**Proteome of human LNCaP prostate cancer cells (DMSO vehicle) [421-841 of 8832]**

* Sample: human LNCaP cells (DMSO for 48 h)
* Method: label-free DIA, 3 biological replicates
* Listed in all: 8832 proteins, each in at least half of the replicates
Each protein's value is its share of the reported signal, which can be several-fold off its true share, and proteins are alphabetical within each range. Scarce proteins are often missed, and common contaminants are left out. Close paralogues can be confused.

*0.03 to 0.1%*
* ABCD3 – ATP-binding cassette sub-family D member 3 [P28288]
* ABCF1 – ATP-binding cassette sub-family F member 1 [Q8NE71]
* ABHD10 – Palmitoyl-protein thioesterase ABHD10, mitochondrial [Q9NUJ1]
* ACAA1 – 3-ketoacyl-CoA thiolase, peroxisomal [P09110]
* ACACA – Acetyl-CoA carboxylase 1 [Q13085]
* ACADM – Medium-chain specific acyl-CoA dehydrogenase, mitochondrial [P11310]
* ACADS – Short-chain specific acyl-CoA dehydrogenase, mitochondrial [P16219]
* ACO2 – Aconitate hydratase, mitochondrial [Q99798]
* ACOX1 – Peroxisomal acyl-coenzyme A oxidase 1 [Q15067]
* ACSL3 – Fatty acid CoA ligase Acsl3 [O95573]
* ACTA1 – Actin, alpha skeletal muscle [P68133]
* ACTR2 – Actin-related protein 2 [P61160]
* ADAR – Double-stranded RNA-specific adenosine deaminase [P55265]
* AFG2A – ATPase family gene 2 protein homolog A [Q8NB90]
* AHSA1 – Activator of 90 kDa heat shock protein ATPase homolog 1 [O95433]
* AIFM1 – Apoptosis-inducing factor 1, mitochondrial [O95831]
* AKT1S1 – Proline-rich AKT1 substrate 1 [Q96B36]
* ALDH18A1 – Delta-1-pyrroline-5-carboxylate synthase [P54886]
* ALDOC – Fructose-bisphosphate aldolase C [P09972]
* ANP32B – Acidic leucine-rich nuclear phosphoprotein 32 family member B [Q92688]
* ANXA6 – Annexin A6 [P08133]
* ANXA7 – Annexin A7 [P20073]
* AP1B1 – AP-1 complex subunit beta-1 [Q10567]
* APEH – Acylamino-acid-releasing enzyme [P13798]
* ARCN1 – Coatomer subunit delta [P48444]
* ARL6IP5 – PRA1 family protein 3 [O75915]
* ARPC3 – Actin-related protein 2/3 complex subunit 3 [O15145]
* ATAD3A – ATPase family AAA domain-containing protein 3A [Q9NVI7]
* ATL3 – Atlastin-3 [Q6DD88]
* ATP5ME – ATP synthase F(0) complex subunit e, mitochondrial [P56385]
* ATP5MK – ATP synthase F(0) complex subunit k, mitochondrial [Q96IX5]
* ATP6V1A – V-type proton ATPase catalytic subunit A [P38606]
* ATXN10 – Ataxin-10 [Q9UBB4]
* BLVRB – Flavin reductase (NADPH) [P30043]
* BSG – Basigin [P35613]
* BTF3 – Transcription factor BTF3 [P20290]
* BUB3 – Mitotic checkpoint protein BUB3 [O43684]
* C11orf54 – Ester hydrolase C11orf54 [Q9H0W9]
* C1QBP – Complement component 1 Q subcomponent-binding protein, mitochondrial [Q07021]
* CACYBP – Calcyclin-binding protein [Q9HB71]
* CAPN1 – Calpain-1 catalytic subunit [P07384]
* CAPNS1 – Calpain small subunit 1 [P04632]
* CAPRIN1 – Caprin-1 [Q14444]
* CAPZB – F-actin-capping protein subunit beta [P47756]
* CAT – Catalase [P04040]
* CBR1 – Carbonyl reductase [NADPH] 1 [P16152]
* CBX5 – Chromobox protein homolog 5 [P45973]
* CDC42 – Cell division control protein 42 homolog [P60953]
* CIRBP – Cold-inducible RNA-binding protein [Q14011]
* CNBP – CCHC-type zinc finger nucleic acid binding protein [P62633]
* COPB1 – Coatomer subunit beta [P53618]
* COPS5 – COP9 signalosome complex subunit 5 [Q92905]
* COX7A2 – Cytochrome c oxidase subunit 7A2, mitochondrial [P14406]
* CPNE1 – Copine-1 [Q99829]
* CPT1A – Carnitine O-palmitoyltransferase 1, liver isoform [P50416]
* CSRP1 – Cysteine and glycine-rich protein 1 [P21291]
* CTNNA1 – Catenin alpha-1 [P35221]
* CTNNB1 – Catenin beta-1 [P35222]
* CTNND1 – Catenin delta-1 [O60716]
* CTSD – Cathepsin D [P07339]
* CUL4B – Cullin-4B [Q13620]
* CYB5A – Cytochrome b5 [P00167]
* CYCS – Cytochrome c [P99999]
* CYP51A1 – Lanosterol 14-alpha demethylase [Q16850]
* DARS2 – Aspartate--tRNA ligase, mitochondrial [Q6PI48]
* DBT – Lipoamide acyltransferase component of branched-chain alpha-keto acid dehydrogenase complex, mitochondrial [P11182]
* DCTN2 – Dynactin subunit 2 [Q13561]
* DCTPP1 – dCTP pyrophosphatase 1 [Q9H773]
* DDB1 – DNA damage-binding protein 1 [Q16531]
* DDOST – Dolichyl-diphosphooligosaccharide--protein glycosyltransferase 48 kDa subunit [P39656]
* DDX1 – ATP-dependent RNA helicase DDX1 [Q92499]
* DDX17 – Probable ATP-dependent RNA helicase DDX17 [Q92841]
* DDX39A – ATP-dependent RNA helicase DDX39A [O00148]
* DDX46 – Probable ATP-dependent RNA helicase DDX46 [Q7L014]
* DECR1 – 2,4-dienoyl-CoA reductase [(3E)-enoyl-CoA-producing], mitochondrial [Q16698]
* DHX15 – ATP-dependent RNA helicase DHX15 [O43143]
* DNAJA2 – DnaJ homolog subfamily A member 2 [O60884]
* DRG1 – Developmentally-regulated GTP-binding protein 1 [Q9Y295]
* DSG2 – Desmoglein-2 [Q14126]
* DSTN – Destrin [P60981]
* DYNLL1 – Dynein light chain 1, cytoplasmic [P63167]
* ECHS1 – Enoyl-CoA hydratase, mitochondrial [P30084]
* ECI2 – Enoyl-CoA delta isomerase 2 [O75521]
* EEF1B2 – Elongation factor 1-beta [P24534]
* EIF1 – Eukaryotic translation initiation factor 1 [P41567]
* EIF2S2 – Eukaryotic translation initiation factor 2 subunit 2 [P20042]
* EIF2S3 – Eukaryotic translation initiation factor 2 subunit 3 [P41091]
* EIF3A – Eukaryotic translation initiation factor 3 subunit A [Q14152]
* EIF3B – Eukaryotic translation initiation factor 3 subunit B [P55884]
* EIF3C – Eukaryotic translation initiation factor 3 subunit C [Q99613]
* EIF3D – Eukaryotic translation initiation factor 3 subunit D [O15371]
* EIF3E – Eukaryotic translation initiation factor 3 subunit E [P60228]
* EIF3F – Eukaryotic translation initiation factor 3 subunit F [O00303]
* EIF4A3 – Eukaryotic initiation factor 4A-III [P38919]
* EIF4G1 – Eukaryotic translation initiation factor 4 gamma 1 [Q04637]
* EIF4G2 – Eukaryotic translation initiation factor 4 gamma 2 [P78344]
* EIF6 – Eukaryotic translation initiation factor 6 [P56537]
* ELAVL1 – ELAV-like protein 1 [Q15717]
* ELOC – Elongin-C [Q15369]
* EMG1 – Ribosomal RNA small subunit methyltransferase NEP1 [Q92979]
* ERLIN2 – Erlin-2 [O94905]
* ESYT1 – Extended synaptotagmin-1 [Q9BSJ8]
* ETF1 – Eukaryotic peptide chain release factor subunit 1 [P62495]
* F11R – Junctional adhesion molecule A [Q9Y624]
* FADS2 – Acyl-CoA 6-desaturase [O95864]
* FAHD1 – Oxaloacetate tautomerase FAHD1, mitochondrial [Q6P587]
* FBL – rRNA 2'-O-methyltransferase fibrillarin [P22087]
* FDXR – NADPH:adrenodoxin oxidoreductase, mitochondrial [P22570]
* FECH – Ferrochelatase, mitochondrial [P22830]
* FEN1 – Flap endonuclease 1 [P39748]
* FH – Fumarate hydratase, mitochondrial [P07954]
* FKBP2 – Peptidyl-prolyl cis-trans isomerase FKBP2 [P26885]
* FLNA – Filamin-A [P21333]
* FLOT1 – Flotillin-1 [O75955]
* FUS – RNA-binding protein FUS [P35637]
* G3BP1 – Ras GTPase-activating protein-binding protein 1 [Q13283]
* GANAB – Neutral alpha-glucosidase AB [Q14697]
* GART – Trifunctional purine biosynthetic protein adenosine-3 [P22102]
* GCSH – Glycine cleavage system H protein, mitochondrial [P23434]
* GFPT1 – Glutamine--fructose-6-phosphate aminotransferase [isomerizing] 1 [Q06210]
* GFUS – GDP-L-fucose synthase [Q13630]
* GLOD4 – Glyoxalase domain-containing protein 4 [Q9HC38]
* GNL3 – Guanine nucleotide-binding protein-like 3 [Q9BVP2]
* GNPNAT1 – Glucosamine 6-phosphate N-acetyltransferase [Q96EK6]
* GORASP2 – Golgi reassembly-stacking protein 2 [Q9H8Y8]
* GPD2 – Glycerol-3-phosphate dehydrogenase, mitochondrial [P43304]
* GRB10 – Growth factor receptor-bound protein 10 [Q13322]
* GRHPR – Glyoxylate reductase/hydroxypyruvate reductase [Q9UBQ7]
* GRPEL1 – GrpE protein homolog 1, mitochondrial [Q9HAV7]
* GSPT1 – Eukaryotic peptide chain release factor GTP-binding subunit ERF3A [P15170]
* GSTO1 – Glutathione S-transferase omega-1 [P78417]
* HARS1 – Histidine--tRNA ligase, cytoplasmic [P12081]
* HARS2 – Histidine--tRNA ligase, mitochondrial [P49590]
* HEBP2 – Heme-binding protein 2 [Q9Y5Z4]
* HEXB – Beta-hexosaminidase subunit beta [P07686]
* HIBADH – 3-hydroxyisobutyrate dehydrogenase, mitochondrial [P31937]
* HIBCH – 3-hydroxyisobutyryl-CoA hydrolase, mitochondrial [Q6NVY1]
* HINT2 – Adenosine 5'-monophosphoramidase HINT2 [Q9BX68]
* HMGB2 – High mobility group protein B2 [P26583]
* HMGCS2 – Hydroxymethylglutaryl-CoA synthase, mitochondrial [P54868]
* HNRNPAB – Heterogeneous nuclear ribonucleoprotein A/B [Q99729]
* HNRNPDL – Heterogeneous nuclear ribonucleoprotein D-like [O14979]
* HNRNPF – Heterogeneous nuclear ribonucleoprotein F [P52597]
* HSD17B4 – Peroxisomal multifunctional enzyme type 2 [P51659]
* IDI1 – Isopentenyl-diphosphate Delta-isomerase 1 [Q13907]
* IGF2R – Cation-independent mannose-6-phosphate receptor [P11717]
* IQGAP1 – Ras GTPase-activating-like protein IQGAP1 [P46940]
* ISG15 – Ubiquitin-like protein ISG15 [P05161]
* ISOC2 – Isochorismatase domain-containing protein 2 [Q96AB3]
* JUP – Junction plakoglobin [P14923]
* KARS1 – Lysine--tRNA ligase [Q15046]
* KPNA6 – Importin subunit alpha-7 [O60684]
* LAD1 – Ladinin-1 [O00515]
* LAMTOR1 – Ragulator complex protein LAMTOR1 [Q6IAA8]
* LAMTOR3 – Ragulator complex protein LAMTOR3 [Q9UHA4]
* LARP1 – La-related protein 1 [Q6PKG0]
* LETM1 – Mitochondrial proton/calcium exchanger protein [O95202]
* LMNA – Prelamin-A/C [P02545]
* LMNB2 – Lamin-B2 [Q03252]
* LONP1 – Lon protease homolog, mitochondrial [P36776]
* LRBA – Lipopolysaccharide-responsive and beige-like anchor protein [P50851]
* LSM2 – U6 snRNA-associated Sm-like protein LSm2 [Q9Y333]
* LYPLA1 – Acyl-protein thioesterase 1 [O75608]
* LYPLAL1 – Lysophospholipase-like protein 1 [Q5VWZ2]
* LYRM7 – Complex III assembly factor LYRM7 [Q5U5X0]
* MANF – Mesencephalic astrocyte-derived neurotrophic factor [P55145]
* MCM4 – DNA replication licensing factor MCM4 [P33991]
* MCM6 – DNA replication licensing factor MCM6 [Q14566]
* MCTS1 – Malignant T-cell-amplified sequence 1 [Q9ULC4]
* MME – Neprilysin [P08473]
* MPI – Mannose-6-phosphate isomerase [P34949]
* MRPL17 – Large ribosomal subunit protein bL17m [Q9NRX2]
* MRPL19 – Large ribosomal subunit protein bL19m [P49406]
* MRPL41 – Large ribosomal subunit protein mL41 [Q8IXM3]
* MT-ATP6 – ATP synthase F(0) complex subunit a [P00846]
* MTARC1 – Mitochondrial amidoxime-reducing component 1 [Q5VT66]
* MTDH – Protein LYRIC [Q86UE4]
* MTHFD1 – C-1-tetrahydrofolate synthase, cytoplasmic [P11586]
* MYG1 – MYG1 exonuclease [Q9HB07]
* MYL12B/MYL12A – Myosin regulatory light chain 12B [O14950]
* MYO1C – Unconventional myosin-Ic [O00159]
* NACA – Nascent polypeptide-associated complex subunit alpha, muscle-specific form [E9PAV3]
* NAE1 – NEDD8-activating enzyme E1 regulatory subunit [Q13564]
* NANS – N-acetylneuraminate-9-phosphate synthase [Q9NR45]
* NDUFB10 – NADH dehydrogenase [ubiquinone] 1 beta subcomplex subunit 10 [O96000]
* NDUFS8 – NADH dehydrogenase [ubiquinone] iron-sulfur protein 8, mitochondrial [O00217]
* NEDD8 – Ubiquitin-like protein NEDD8 [Q15843]
* NIPSNAP1 – Protein NipSnap homolog 1 [Q9BPW8]
* NIT2 – Omega-amidase NIT2 [Q9NQR4]
* NOP2 – 28S rRNA (cytosine(4447)-C(5))-methyltransferase [P46087]
* NOP56 – Nucleolar protein 56 [O00567]
* NOP58 – Nucleolar protein 58 [Q9Y2X3]
* NPEPPS – Puromycin-sensitive aminopeptidase [P55786]
* NSA2 – Ribosome biogenesis protein NSA2 homolog [O95478]
* NSF – Vesicle-fusing ATPase [P46459]
* NUCB2 – Nucleobindin-2 [P80303]
* NUDC – Nuclear migration protein nudC [Q9Y266]
* NUDT19 – Acyl-coenzyme A diphosphatase NUDT19 [A8MXV4]
* NUDT5 – ADP-sugar pyrophosphatase [Q9UKK9]
* NUTF2 – Nuclear transport factor 2 [P61970]
* OGA – Protein O-GlcNAcase [O60502]
* OGDH – 2-oxoglutarate dehydrogenase complex component E1 [Q02218]
* OXCT1 – Succinyl-CoA:3-ketoacid coenzyme A transferase 1, mitochondrial [P55809]
* PABPC4 – Polyadenylate-binding protein 4 [Q13310]
* PBK – Lymphokine-activated killer T-cell-originated protein kinase [Q96KB5]
* PCNA – Proliferating cell nuclear antigen [P12004]
* PDCD5 – Programmed cell death protein 5 [O14737]
* PDCD6 – Programmed cell death protein 6 [O75340]
* PDHA1 – Pyruvate dehydrogenase E1 component subunit alpha, somatic form, mitochondrial [P08559]
* PFKL – ATP-dependent 6-phosphofructokinase, liver type [P17858]
* PGLS – 6-phosphogluconolactonase [O95336]
* PGRMC1 – Membrane-associated progesterone receptor component 1 [O00264]
* POLDIP2 – Polymerase delta-interacting protein 2 [Q9Y2S7]
* PPA1 – Inorganic pyrophosphatase [Q15181]
* PPIH – Peptidyl-prolyl cis-trans isomerase H [O43447]
* PPME1 – Protein phosphatase methylesterase 1 [Q9Y570]
* PPP1CB – Serine/threonine-protein phosphatase PP1-beta catalytic subunit [P62140]
* PPP1CC – Serine/threonine-protein phosphatase PP1-gamma catalytic subunit [P36873]
* PRKD1 – Serine/threonine-protein kinase D1 [Q15139]
* PRMT5 – Protein arginine N-methyltransferase 5 [O14744]
* PSMA1 – Proteasome subunit alpha type-1 [P25786]
* PSMA4 – Proteasome subunit alpha type-4 [P25789]
* PSMB1 – Proteasome subunit beta type-1 [P20618]
* PSMB2 – Proteasome subunit beta type-2 [P49721]
* PSMB4 – Proteasome subunit beta type-4 [P28070]
* PSMB6 – Proteasome subunit beta type-6 [P28072]
* PSMC1 – 26S proteasome regulatory subunit 4 [P62191]
* PSMC2 – 26S proteasome regulatory subunit 7 [P35998]
* PSMC3 – 26S proteasome regulatory subunit 6A [P17980]
* PSMC5 – 26S proteasome regulatory subunit 8 [P62195]
* PSMD1 – 26S proteasome non-ATPase regulatory subunit 1 [Q99460]
* PSMD11 – 26S proteasome non-ATPase regulatory subunit 11 [O00231]
* PSMD12 – 26S proteasome non-ATPase regulatory subunit 12 [O00232]
* PSMD13 – 26S proteasome non-ATPase regulatory subunit 13 [Q9UNM6]
* PSMD4 – 26S proteasome non-ATPase regulatory subunit 4 [P55036]
* PSMD6 – 26S proteasome non-ATPase regulatory subunit 6 [Q15008]
* PSMD8 – 26S proteasome non-ATPase regulatory subunit 8 [P48556]
* PSMD9 – 26S proteasome non-ATPase regulatory subunit 9 [O00233]
* PSME1 – Proteasome activator complex subunit 1 [Q06323]
* PSME2 – Proteasome activator complex subunit 2 [Q9UL46]
* PTGR2 – Prostaglandin reductase 2 [Q8N8N7]
* PUF60 – Poly(U)-binding-splicing factor PUF60 [Q9UHX1]
* PWP2 – Periodic tryptophan protein 2 homolog [Q15269]
* PYGB – Glycogen phosphorylase, brain form [P11216]
* RAB11B – Ras-related protein Rab-11B [Q15907]
* RAB14 – Ras-related protein Rab-14 [P61106]
* RAB15 – Ras-related protein Rab-15 [P59190]
* RAB5B – Ras-related protein Rab-5B [P61020]
* RAB7A – Ras-related protein Rab-7a [P51149]
* RABL6 – Rab-like protein 6 [Q3YEC7]
* RAC1 – Ras-related C3 botulinum toxin substrate 1 [P63000]
* RAD23B – UV excision repair protein RAD23 homolog B [P54727]
* RANBP1 – Ran-specific GTPase-activating protein [P43487]
* RANBP3 – Ran-binding protein 3 [Q9H6Z4]
* RAP1A – Ras-related protein Rap-1A [P62834]
* RBMX – RNA-binding motif protein, X chromosome [P38159]
* RFC4 – Replication factor C subunit 4 [P35249]
* RFC5 – Replication factor C subunit 5 [P40937]
* RMDN1 – Regulator of microtubule dynamics protein 1 [Q96DB5]
* RPL21 – Large ribosomal subunit protein eL21 [P46778]
* RPL26 – Large ribosomal subunit protein uL24 [P61254]
* RPL28 – Large ribosomal subunit protein eL28 [P46779]
* RPL32 – Large ribosomal subunit protein eL32 [P62910]
* RPL35 – Large ribosomal subunit protein uL29 [P42766]
* RPL35A – Large ribosomal subunit protein eL33 [P18077]
* RPL36A/RPL36AL – Large ribosomal subunit protein eL42 [P83881]
* RPN1 – Dolichyl-diphosphooligosaccharide--protein glycosyltransferase subunit 1 [P04843]
* RPN2 – Dolichyl-diphosphooligosaccharide--protein glycosyltransferase subunit 2 [P04844]
* RPS20 – Small ribosomal subunit protein uS10 [P60866]
* RRS1 – Ribosome biogenesis regulatory protein homolog [Q15050]
* RUVBL2 – RuvB-like 2 [Q9Y230]
* S100A11 – Protein S100-A11 [P31949]
* SACM1L – Phosphatidylinositol-3-phosphatase SAC1 [Q9NTJ5]
* SAFB – Scaffold attachment factor B1 [Q15424]
* SAR1A – Small COPII coat GTPase SAR1A [Q9NR31]
* SAR1B – Small COPII coat GTPase SAR1B [Q9Y6B6]
* SARNP – SAP domain-containing ribonucleoprotein [P82979]
* SARS1 – Serine--tRNA ligase, cytoplasmic [P49591]
* SART3 – Spliceosome associated factor 3, U4/U6 recycling protein [Q15020]
* SEC23A – Protein transport protein Sec23A [Q15436]
* SEC24C – Protein transport protein Sec24C [P53992]
* SEPTIN2 – Septin-2 [Q15019]
* SF3B1 – Splicing factor 3B subunit 1 [O75533]
* SF3B3 – Splicing factor 3B subunit 3 [Q15393]
* SFXN1 – Sideroflexin-1 [Q9H9B4]
* SLC25A10 – Mitochondrial dicarboxylate carrier [Q9UBX3]
* SLC25A6 – ADP/ATP translocase 3 [P12236]
* SLC3A2 – Amino acid transporter heavy chain SLC3A2 [P08195]
* SMARCA5 – SWI/SNF-related matrix-associated actin-dependent regulator of chromatin subfamily A member 5 [O60264]
* SMN1 – Survival motor neuron protein [Q16637]
* SMU1 – WD40 repeat-containing protein SMU1 [Q2TAY7]
* SNRNP70 – U1 small nuclear ribonucleoprotein 70 kDa [P08621]
* SNRPD2 – Small nuclear ribonucleoprotein Sm D2 [P62316]
* SNRPGP15/SNRPG – Putative small nuclear ribonucleoprotein G-like protein 15 [A8MWD9]
* SNTB2 – Beta-2-syntrophin [Q13425]
* SNU13 – NHP2-like protein 1 [P55769]
* SOD1 – Superoxide dismutase [Cu-Zn] [P00441]
* SQOR – Sulfide:quinone oxidoreductase, mitochondrial [Q9Y6N5]
* SRP14 – Signal recognition particle 14 kDa protein [P37108]
* SRP9 – Signal recognition particle 9 kDa protein [P49458]
* SRRM2 – Serine/arginine repetitive matrix protein 2 [Q9UQ35]
* SRSF7 – Serine/arginine-rich splicing factor 7 [Q16629]
* STEAP2 – Metalloreductase STEAP2 [Q8NFT2]
* STIM1 – Stromal interaction molecule 1 [Q13586]
* STMN1 – Stathmin [P16949]
* STUB1 – E3 ubiquitin-protein ligase CHIP [Q9UNE7]
* SUCLG1 – Succinate--CoA ligase [ADP/GDP-forming] subunit alpha, mitochondrial [P53597]
* SUCLG2 – Succinate--CoA ligase [GDP-forming] subunit beta, mitochondrial [Q96I99]
* SUMO3 – Small ubiquitin-related modifier 3 [P55854]
* SUPT16H – FACT complex subunit SPT16 [Q9Y5B9]
* TAGLN2 – Transgelin-2 [P37802]
* TBCA – Tubulin-specific chaperone A [O75347]
* TECR – Very-long-chain enoyl-CoA reductase [Q9NZ01]
* TIMM44 – Mitochondrial import inner membrane translocase subunit TIM44 [O43615]
* TIMM50 – Mitochondrial import inner membrane translocase subunit TIM50 [Q3ZCQ8]
* TIMM8A – Mitochondrial import inner membrane translocase subunit Tim8 A [O60220]
* TKFC – Triokinase/FMN cyclase [Q3LXA3]
* TM9SF3 – Transmembrane 9 superfamily member 3 [Q9HD45]
* TMEM167A – Protein kish-A [Q8TBQ9]
* TMEM33 – Transmembrane protein 33 [P57088]
* TOMM22 – Mitochondrial import receptor subunit TOM22 homolog [Q9NS69]
* TOMM70 – Mitochondrial import receptor subunit TOM70 [O94826]
* TOP1 – DNA topoisomerase 1 [P11387]
* TPM3 – Tropomyosin alpha-3 chain [P06753]
* TRIM25 – E3 ubiquitin/ISG15 ligase TRIM25 [Q14258]
* TUBB6 – Tubulin beta-6 chain [Q9BUF5]
* TWF1 – Twinfilin-1 [Q12792]
* TXNDC5 – Thioredoxin domain-containing protein 5 [Q8NBS9]
* TXNRD1 – Thioredoxin reductase 1, cytoplasmic [Q16881]
* U2AF1 – Splicing factor U2AF 35 kDa subunit [Q01081]
* UAP1 – UDP-N-acetylhexosamine pyrophosphorylase [Q16222]
* UBE2L3 – Ubiquitin-conjugating enzyme E2 L3 [P68036]
* UBQLN1 – Ubiquilin-1 [Q9UMX0]
* UCHL3 – Ubiquitin carboxyl-terminal hydrolase isozyme L3 [P15374]
* UQCR11 – Cytochrome b-c1 complex subunit 10 [O14957]
* UQCRB – Cytochrome b-c1 complex subunit 7 [P14927]
* UQCRC2 – Cytochrome b-c1 complex subunit 2, mitochondrial [P22695]
* USP14 – Ubiquitin carboxyl-terminal hydrolase 14 [P54578]
* USP39 – Ubiquitin carboxyl-terminal hydrolase 39 [Q53GS9]
* USP7 – Ubiquitin carboxyl-terminal hydrolase 7 [Q93009]
* VCL – Vinculin [P18206]
* VDAC2 – Non-selective voltage-gated ion channel VDAC2 [P45880]
* VDAC3 – Non-selective voltage-gated ion channel VDAC3 [Q9Y277]
* WDR77 – Methylosome protein WDR77 [Q9BQA1]
* XPO1 – Exportin-1 [O14980]
* YARS2 – Tyrosine--tRNA ligase, mitochondrial [Q9Y2Z4]

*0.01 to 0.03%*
* ADK – Adenosine kinase [P55263]
* AKR7A2 – Aflatoxin B1 aldehyde reductase member 2 [O43488]
* AP2B1 – AP-2 complex subunit beta [P63010]
* ATP2A2 – Sarcoplasmic/endoplasmic reticulum calcium ATPase 2 [P16615]
* ATP6V1B2 – V-type proton ATPase subunit B, brain isoform [P21281]
* CCAR2 – Cell cycle and apoptosis regulator protein 2 [Q8N163]
* CD81 – CD81 antigen [P60033]
* CDC37 – Hsp90 co-chaperone Cdc37 [Q16543]
* COPB2 – Coatomer subunit beta' [P35606]
* COPG1 – Coatomer subunit gamma-1 [Q9Y678]
* COPS4 – COP9 signalosome complex subunit 4 [Q9BT78]
* CPSF7 – Cleavage and polyadenylation specificity factor subunit 7 [Q8N684]
* CSDE1 – Cold shock domain-containing protein E1 [O75534]
* DAZAP1 – DAZ-associated protein 1 [Q96EP5]
* DCUN1D5 – DCN1-like protein 5 [Q9BTE7]
* DHCR7 – 7-dehydrocholesterol reductase [Q9UBM7]
* DHFR – Dihydrofolate reductase [P00374]
* EEF1E1 – Eukaryotic translation elongation factor 1 epsilon-1 [O43324]
* EIF3L – Eukaryotic translation initiation factor 3 subunit L [Q9Y262]
* EIF5B – Eukaryotic translation initiation factor 5B [O60841]
* EPCAM – Epithelial cell adhesion molecule [P16422]
* ERH – Enhancer of rudimentary homolog [P84090]
* FTO – Alpha-ketoglutarate-dependent dioxygenase FTO [Q9C0B1]
* HDGFL2 – Hepatoma-derived growth factor-related protein 2 [Q7Z4V5]
* HNRNPA0 – Heterogeneous nuclear ribonucleoprotein A0 [Q13151]
* HSDL2 – Hydroxysteroid dehydrogenase-like protein 2 [Q6YN16]
* HSPH1 – Heat shock protein 105 kDa [Q92598]
* IARS2 – Isoleucine--tRNA ligase, mitochondrial [Q9NSE4]
* IPO9 – Importin-9 [Q96P70]
* MAPK1 – Mitogen-activated protein kinase 1 [P28482]
* ME2 – NAD-dependent malic enzyme, mitochondrial [P23368]
* MIA3 – Transport and Golgi organization protein 1 homolog [Q5JRA6]
* MRPL11 – Large ribosomal subunit protein uL11m [Q9Y3B7]
* MRPL3 – Large ribosomal subunit protein uL3m [P09001]
* MRPL37 – Large ribosomal subunit protein mL37 [Q9BZE1]
* MRPL40 – Large ribosomal subunit protein mL40 [Q9NQ50]
* MRPS9 – Small ribosomal subunit protein uS9m [P82933]
* MTA2 – Metastasis-associated protein MTA2 [O94776]
* NAPA – Alpha-soluble NSF attachment protein [P54920]
* NDUFB1 – NADH dehydrogenase [ubiquinone] 1 beta subcomplex subunit 1 [O75438]
* NDUFS1 – NADH-ubiquinone oxidoreductase 75 kDa subunit, mitochondrial [P28331]
* NIBAN2 – Protein Niban 2 [Q96TA1]
* NT5DC2 – 5'-nucleotidase domain-containing protein 2 [Q9H857]
* NUP54 – Nucleoporin p54 [Q7Z3B4]
* OTUB1 – Ubiquitin thioesterase OTUB1 [Q96FW1]
* PAK4 – Serine/threonine-protein kinase PAK 4 [O96013]
* PDXDC1 – Pyridoxal-dependent decarboxylase domain-containing protein 1 [Q6P996]
* PFDN2 – Prefoldin subunit 2 [Q9UHV9]
* PLIN3 – Perilipin-3 [O60664]
* PMVK – Phosphomevalonate kinase [Q15126]
* PPP2R5D – Serine/threonine-protein phosphatase 2A 56 kDa regulatory subunit delta isoform [Q14738]
* PSMA2 – Proteasome subunit alpha type-2 [P25787]
* PSMC4 – 26S proteasome regulatory subunit 6B [P43686]
* PSMC6 – 26S proteasome regulatory subunit 10B [P62333]
* PSMD14 – 26S proteasome non-ATPase regulatory subunit 14 [O00487]
* PSMD7 – 26S proteasome non-ATPase regulatory subunit 7 [P51665]
* RAB6A – Ras-related protein Rab-6A [P20340]
* RANGAP1 – Ran GTPase-activating protein 1 [P46060]
* RBM39 – RNA-binding protein 39 [Q14498]
* RNH1 – Ribonuclease inhibitor [P13489]
* SEPHS1 – Selenide, water dikinase 1 [P49903]
* SEPTIN9 – Septin-9 [Q9UHD8]
* SRPRB – Signal recognition particle receptor subunit beta [Q9Y5M8]
* SSR4 – Translocon-associated protein subunit delta [P51571]
* STAT1 – Signal transducer and activator of transcription 1-alpha/beta [P42224]
* TFAM – Transcription factor A, mitochondrial [Q00059]
* TFG – Protein TFG [Q92734]
* TLN1 – Talin-1 [Q9Y490]
* TPD52 – Tumor protein D52 [P55327]
* TRMT112 – Multifunctional methyltransferase subunit TRM112-like protein [Q9UI30]
* TUBB3 – Tubulin beta-3 chain [Q13509]
* UFL1 – E3 UFM1-protein ligase 1 [O94874]
* VPS35 – Vacuolar protein sorting-associated protein 35 [Q96QK1]
* WDR36 – WD repeat-containing protein 36 [Q8NI36]
* XPNPEP1 – Xaa-Pro aminopeptidase 1 [Q9NQW7]